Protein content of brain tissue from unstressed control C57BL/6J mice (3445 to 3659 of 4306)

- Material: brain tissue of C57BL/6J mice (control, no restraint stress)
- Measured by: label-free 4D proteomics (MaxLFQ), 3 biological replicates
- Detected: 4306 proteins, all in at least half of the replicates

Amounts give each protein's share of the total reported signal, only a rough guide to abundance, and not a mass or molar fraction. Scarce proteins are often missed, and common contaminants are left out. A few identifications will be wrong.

Rank	Gene name	Protein id	Protein name	Share (ppm)
3445	Fundc2	Q9D6K8	FUN14 domain-containing protein 2	37
3446	Cert1	Q9EQG9	Ceramide transfer protein	37
3447	Cpeb2	Q812E0	Cytoplasmic polyadenylation element-binding protein 2	37
3448	Epb42	P49222	Protein 4.2	37
3449	Psma4	Q9R1P0	Proteasome subunit alpha type-4	37
3450	Trmt61a	Q80XC2	tRNA (adenine(58)-N(1))-methyltransferase catalytic subunit TRMT61A	37
3451	Alg9	Q8VDI9	Alpha-1,2-mannosyltransferase ALG9	37
3452	Lars2	Q8VDC0	Probable leucine--tRNA ligase, mitochondrial	37
3453	Myo9a	Q8C170	Unconventional myosin-IXa	37
3454	Gsdme	Q9Z2D3	Gasdermin-E	36
3455	Prrc1	Q3UPH1	Protein PRRC1	36
3456	Gusb	P12265	Beta-glucuronidase	36
3457	Tcaf1	Q8BNE1	TRPM8 channel-associated factor 1	36
3458	Ubr2	Q6WKZ8	E3 ubiquitin-protein ligase UBR2	36
3459	Atp6v1g1	Q9CR51	V-type proton ATPase subunit G 1	36
3460	Cnnm2	Q3TWN3	Metal transporter CNNM2	36
3461	Ppp1r3f	Q9JIG4	Protein phosphatase 1 regulatory subunit 3F	36
3462	Heatr5b	Q8C547	HEAT repeat-containing protein 5B	36
3463	Eef1b	O70251	Elongation factor 1-beta	36
3464	Rps6ka4	Q9Z2B9	Ribosomal protein S6 kinase alpha-4	36
3465	Zzef1	Q5SSH7	Zinc finger ZZ-type and EF-hand domain-containing protein 1	36
3466	Klhl11	Q8CE33	Kelch-like protein 11	36
3467	Dcaf5	Q80T85	DDB1- and CUL4-associated factor 5	36
3468	Pdzd8	B9EJ80	PDZ domain-containing protein 8	36
3469	Naa10	Q9QY36	N-alpha-acetyltransferase 10	36
3470	Hspa13	Q8BM72	Heat shock 70 kDa protein 13	36
3471	Abca2	P41234	ATP-binding cassette sub-family A member 2	36
3472	Ermp1	Q3UVK0	Endoplasmic reticulum metallopeptidase 1	36
3473	Adarb1	Q91ZS8	Double-stranded RNA-specific editase 1	36
3474	Dnajc27	Q8CFP6	DnaJ homolog subfamily C member 27	36
3475	Elmod1	Q3V1U8	ELMO domain-containing protein 1	36
3476	Mrps35	Q8BJZ4	Small ribosomal subunit protein mS35	36
3477	Efnb3	O35393	Ephrin-B3	36
3478	Dnaja3	Q99M87	DnaJ homolog subfamily A member 3, mitochondrial	36
3479	Unc5c	O08747	Netrin receptor UNC5C	36
3480	Akap12	Q9WTQ5	A-kinase anchor protein 12	36
3481	Tnrc6b	Q8BKI2	Trinucleotide repeat-containing gene 6B protein	36
3482	Uvrag	Q8K245	UV radiation resistance-associated protein	36
3483	C2cd4c	Q5HZI2	C2 calcium-dependent domain-containing protein 4C	35
3484	S1pr1	O08530	Sphingosine 1-phosphate receptor 1	35
3485	Eif3j1/Eif3j2	Q3UGC7	Eukaryotic translation initiation factor 3 subunit J-A	35
3486	Sash1	P59808	SAM and SH3 domain-containing protein 1	35
3487	Sod3	O09164	Extracellular superoxide dismutase [Cu-Zn]	35
3488	Adar	Q99MU3	Double-stranded RNA-specific adenosine deaminase	35
3489	Slc25a44	Q8BGF9	Solute carrier family 25 member 44	35
3490	Skic8	Q9ERF3	Superkiller complex protein 8	35
3491	Hivep2	Q3UHF7	Transcription factor HIVEP2	35
3492	Lrrc40	Q9CRC8	Leucine-rich repeat-containing protein 40	35
3493	Nrp1	P97333	Neuropilin-1	35
3494	Slc25a25	A2ASZ8	Mitochondrial adenyl nucleotide antiporter SLC25A25	35
3495	Ubl4a	P21126	Ubiquitin-like protein 4A	35
3496	Cpsf3	Q9QXK7	Cleavage and polyadenylation specificity factor subunit 3	35
3497	Srp54	P14576	Signal recognition particle subunit SRP54	35
3498	Ddhd1	Q80YA3	Phospholipase DDHD1	35
3499	Cdc42ep1	Q91W92	Cdc42 effector protein 1	35
3500	Ctu2	Q3U308	Cytoplasmic tRNA 2-thiolation protein 2	35
3501	Usp20	Q8C6M1	Ubiquitin carboxyl-terminal hydrolase 20	35
3502	Prp4k	Q61136	Serine/threonine-protein kinase PRP4 homolog	35
3503	Hmgn5	Q9JL35	High mobility group nucleosome-binding domain-containing protein 5	35
3504	Rab24	P35290	Ras-related protein Rab-24	35
3505	Prkag1	O54950	5'-AMP-activated protein kinase subunit gamma-1	35
3506	Acss2	Q9QXG4	Acetyl-coenzyme A synthetase, cytoplasmic	35
3507	Ankib1	Q6ZPS6	Ankyrin repeat and IBR domain-containing protein 1	35
3508	Garem1	Q3UFT3	GRB2-associated and regulator of MAPK protein	35
3509	Cnnm1	Q0GA42	Metal transporter CNNM1	35
3510	Habp4	Q9JKS5	Intracellular hyaluronan-binding protein 4	35
3511	Ddx42	Q810A7	ATP-dependent RNA helicase DDX42	35
3512	Pi4k2a	Q2TBE6	Phosphatidylinositol 4-kinase type 2-alpha	35
3513	Nanp	Q9CPT3	N-acylneuraminate-9-phosphatase	35
3514	Syap1	Q9D5V6	Synapse-associated protein 1	35
3515	Mindy2	Q6PDI6	Ubiquitin carboxyl-terminal hydrolase MINDY-2	35
3516	Strbp	Q91WM1	Spermatid perinuclear RNA-binding protein	35
3517	Kcnj16	Q9Z307	Inward rectifier potassium channel 16	35
3518	Lmf1	Q3U3R4	Lipase maturation factor 1	35
3519	Picalm	Q7M6Y3	Phosphatidylinositol-binding clathrin assembly protein	34
3520	Rnf214	Q8BFU3	RING finger protein 214	34
3521	Bri3bp	Q8BXV2	BRI3-binding protein	34
3522	Cfi	Q61129	Complement factor I	34
3523	Sdf4	Q61112	45 kDa calcium-binding protein	34
3524	Akap7	O55074	A-kinase anchor protein 7 isoform alpha	34
3525	Ahsa1	Q8BK64	Activator of 90 kDa heat shock protein ATPase homolog 1	34
3526	Washc2	Q6PGL7	WASH complex subunit 2	34
3527	Larp7	Q05CL8	La-related protein 7	34
3528	Unc5a	Q8K1S4	Netrin receptor UNC5A	34
3529	Rab33a	P97950	Ras-related protein Rab-33A	34
3530	Nsun2	Q1HFZ0	RNA cytosine C(5)-methyltransferase NSUN2	34
3531	Smg1	Q8BKX6	Serine/threonine-protein kinase SMG1	34
3532	Rab23	P35288	Ras-related protein Rab-23	34
3533	Serpini1	O35684	Neuroserpin	34
3534	Scn1a	A2APX8	Sodium channel protein type 1 subunit alpha	34
3535	Coro2a	Q8C0P5	Coronin-2A	34
3536	Grid1	Q61627	Glutamate receptor ionotropic, delta-1	34
3537	Pik3r1	P26450	Phosphatidylinositol 3-kinase regulatory subunit alpha	34
3538	Wdr91	Q7TMQ7	WD repeat-containing protein 91	34
3539	Nub1	P54729	NEDD8 ultimate buster 1	34
3540	Lyrm7	Q9DA03	Complex III assembly factor LYRM7	34
3541	Tnfaip8l3	Q3TBL6	Tumor necrosis factor alpha-induced protein 8-like protein 3	34
3542	Bcat2	O35855	Branched-chain-amino-acid aminotransferase, mitochondrial	34
3543	Mmaa	Q8C7H1	Methylmalonic aciduria type A homolog, mitochondrial	34
3544	Ranbp9	P69566	Ran-binding protein 9	34
3545	Zwint	Q9CQU5	Outer kinetochore KNL1 complex subunit ZWINT	34
3546	Tenm3	Q9WTS6	Teneurin-3	34
3547	Ncstn	P57716	Nicastrin	34
3548	Gprasp1	Q5U4C1	G-protein coupled receptor-associated sorting protein 1	34
3549	Serinc5	Q8BHJ6	Serine incorporator 5	34
3550	Papss2	O88428	Bifunctional 3'-phosphoadenosine 5'-phosphosulfate synthase 2	34
3551	Flrt2	Q8BLU0	Leucine-rich repeat transmembrane protein FLRT2	34
3552	Arl15	Q8BGR6	ADP-ribosylation factor-like protein 15	34
3553	Mlycd	Q99J39	Malonyl-CoA decarboxylase, mitochondrial	34
3554	Arhgef9	Q3UTH8	Rho guanine nucleotide exchange factor 9	34
3555	Rmc1	Q8VC42	Regulator of MON1-CCZ1 complex	33
3556	Kiaa1549	Q68FD9	UPF0606 protein KIAA1549	33
3557	Nudt10/Nudt11	P0C027	Diphosphoinositol polyphosphate phosphohydrolase 3-alpha	33
3558	Itch	Q8C863	E3 ubiquitin-protein ligase Itchy	33
3559	Rwdd2a	Q9D9S3	RWD domain-containing protein 2A	33
3560	Rnf114	Q9ET26	E3 ubiquitin-protein ligase RNF114	33
3561	Akap8	Q9DBR0	A-kinase anchor protein 8	33
3562	Prelid3a	Q8VE85	PRELI domain containing protein 3A	33
3563	Nhsl1	Q8CAF4	NHS-like protein 1	33
3564	Fam234a	Q8C0Z1	Protein FAM234A	33
3565	Prkaa2	Q8BRK8	5'-AMP-activated protein kinase catalytic subunit alpha-2	33
3566	Plekhg5	Q66T02	Pleckstrin homology domain-containing family G member 5	33
3567	Ralgps2	Q9ERD6	Ras-specific guanine nucleotide-releasing factor RalGPS2	33
3568	Anapc4	Q91W96	Anaphase-promoting complex subunit 4	33
3569	Orm1	Q60590	Alpha-1-acid glycoprotein 1	33
3570	Hdgf	P51859	Hepatoma-derived growth factor	33
3571	Igsf9b	E9PZ19	Protein turtle homolog B	33
3572	Fam171a2	A2A699	Protein FAM171A2	33
3573	Csk	P41241	Tyrosine-protein kinase CSK	33
3574	Wdr41	Q3UDP0	WD repeat-containing protein 41	33
3575	Lrrfip2	Q91WK0	Leucine-rich repeat flightless-interacting protein 2	33
3576	Mbd3	Q9Z2D8	Methyl-CpG-binding domain protein 3	33
3577	Thbs4	Q9Z1T2	Thrombospondin-4	33
3578	Emsy	Q8BMB0	BRCA2-interacting transcriptional repressor EMSY	33
3579	Akt1	P31750	RAC-alpha serine/threonine-protein kinase	33
3580	Polr2b	Q8CFI7	DNA-directed RNA polymerase II subunit RPB2	33
3581	Smad4	P97471	Mothers against decapentaplegic homolog 4	33
3582	Ufsp2	Q99K23	Ufm1-specific protease 2	33
3583	Nap1l5	Q9JJF0	Nucleosome assembly protein 1-like 5	33
3584	Ndufaf7	Q9CWG8	Protein arginine methyltransferase NDUFAF7, mitochondrial	33
3585	Ciao1	Q99KN2	Probable cytosolic iron-sulfur protein assembly protein CIAO1	33
3586	Tubgcp2	Q921G8	Gamma-tubulin complex component 2	33
3587	Map3k20	Q9ESL4	Mitogen-activated protein kinase kinase kinase 20	33
3588	Hmg20a	Q9DC33	High mobility group protein 20A	33
3589	Gabrb2	P63137	Gamma-aminobutyric acid receptor subunit beta-2	33
3590	Ercc4	Q9QZD4	DNA repair endonuclease XPF	33
3591	Rnf25	Q9QZR0	E3 ubiquitin-protein ligase RNF25	33
3592	Sec14l1	A8Y5H7	SEC14-like protein 1	33
3593	Ikbkg	O88522	NF-kappa-B essential modulator	33
3594	Mfap1a/Mfap1b	C0HKD8	Microfibrillar-associated protein 1A	32
3595	Vps26c	O35075	Vacuolar protein sorting-associated protein 26C	32
3596	Cmc2	Q8K199	COX assembly mitochondrial protein 2 homolog	32
3597	Plrg1	Q922V4	Pleiotropic regulator 1	32
3598	Anapc7	Q9WVM3	Anaphase-promoting complex subunit 7	32
3599	Anapc1	P53995	Anaphase-promoting complex subunit 1	32
3600	Rmdn1	Q9DCV4	Regulator of microtubule dynamics protein 1	32
3601	Selenoo	Q9DBC0	Protein adenylyltransferase SelO, mitochondrial	32
3602	Rdh11	Q9QYF1	Retinol dehydrogenase 11	32
3603	Rps6ka2	Q9WUT3	Ribosomal protein S6 kinase alpha-2	32
3604	Adnp	Q9Z103	Activity-dependent neuroprotector homeobox protein	32
3605	Ankmy2	Q3TPE9	Ankyrin repeat and MYND domain-containing protein 2	32
3606	Sybu	Q8BHS8	Syntabulin	32
3607	Dido1	Q8C9B9	Death-inducer obliterator 1	32
3608	Adcy3	Q8VHH7	Adenylate cyclase type 3	32
3609	Foxred1	Q3TQB2	FAD-dependent oxidoreductase domain-containing protein 1	32
3610	Ester	Q91V76	Ester hydrolase C11orf54 homolog	32
3611	Retreg3	Q9CQV4	Reticulophagy regulator 3	32
3612	Casp3	P70677	Caspase-3	32
3613	Rims2	Q9EQZ7	Regulating synaptic membrane exocytosis protein 2	32
3614	Usp4	P35123	Ubiquitin carboxyl-terminal hydrolase 4	32
3615	Pelo	Q80X73	Protein pelota homolog	32
3616	Lcp1	Q61233	Plastin-2	32
3617	Clvs2	Q8BG92	Clavesin-2	32
3618	Ccdc93	Q7TQK5	Coiled-coil domain-containing protein 93	32
3619	Scly	Q9JLI6	Selenocysteine lyase	32
3620	Cryz	P47199	Quinone oxidoreductase	32
3621	Tuba8	Q9JJZ2	Tubulin alpha-8 chain	32
3622	Ncor2	Q9WU42	Nuclear receptor corepressor 2	32
3623	Msi2	Q920Q6	RNA-binding protein Musashi homolog 2	32
3624	Ophn1	Q99J31	Oligophrenin-1	32
3625	Mvp	Q9EQK5	Major vault protein	32
3626	Golga2	Q921M4	Golgin subfamily A member 2	32
3627	Keap1	Q9Z2X8	Kelch-like ECH-associated protein 1	32
3628	Ssbp1	Q9CYR0	Single-stranded DNA-binding protein, mitochondrial	32
3629	Lpin2	Q99PI5	Phosphatidate phosphatase LPIN2	32
3630	Wwc1	Q5SXA9	Protein KIBRA	32
3631	Phkg2	Q9DB30	Phosphorylase b kinase gamma catalytic chain, liver/testis isoform	32
3632	Plxnd1	Q3UH93	Plexin-D1	32
3633	Rnf31	Q924T7	E3 ubiquitin-protein ligase RNF31	32
3634	Septin10	Q8C650	Septin-10	32
3635	Ildr2	B5TVM2	Immunoglobulin-like domain-containing receptor 2	31
3636	Ppp1r12b	Q8BG95	Protein phosphatase 1 regulatory subunit 12B	31
3637	Surf1	P09925	Surfeit locus protein 1	31
3638	Rbm10	Q99KG3	RNA-binding protein 10	31
3639	Arhgef10	Q8C033	Rho guanine nucleotide exchange factor 10	31
3640	Pelp1	Q9DBD5	Proline-, glutamic acid- and leucine-rich protein 1	31
3641	Dab1	P97318	Disabled homolog 1	31
3642	Spata2	Q8K004	Spermatogenesis-associated protein 2	31
3643	Saraf	Q8R3Q0	Store-operated calcium entry-associated regulatory factor	31
3644	Smc1a	Q9CU62	Structural maintenance of chromosomes protein 1A	31
3645	Tgfbrap1	Q3UR70	Transforming growth factor-beta receptor-associated protein 1	31
3646	P2rx7	Q9Z1M0	P2X purinoceptor 7	31
3647	Clstn2	Q9ER65	Calsyntenin-2	31
3648	Arhgdib	Q61599	Rho GDP-dissociation inhibitor 2	31
3649	Lyst	P97412	Lysosomal-trafficking regulator	31
3650	Plekhb1	Q9QYE9	Pleckstrin homology domain-containing family B member 1	31
3651	Galt	Q03249	Galactose-1-phosphate uridylyltransferase	31
3652	Nup62	Q63850	Nuclear pore glycoprotein p62	31
3653	Tax1bp1	Q3UKC1	Tax1-binding protein 1 homolog	31
3654	Unc5b	Q8K1S3	Netrin receptor UNC5B	31
3655	Sqor	Q9R112	Sulfide:quinone oxidoreductase, mitochondrial	31
3656	Zc3hc1	Q80YV2	Zinc finger C3HC-type protein 1	31
3657	Htatip2	Q9Z2G9	Protein HTATIP2	31
3658	Znrf1	Q91V17	E3 ubiquitin-protein ligase ZNRF1	31
3659	Fam177a1	Q8BR63	Protein FAM177A1	31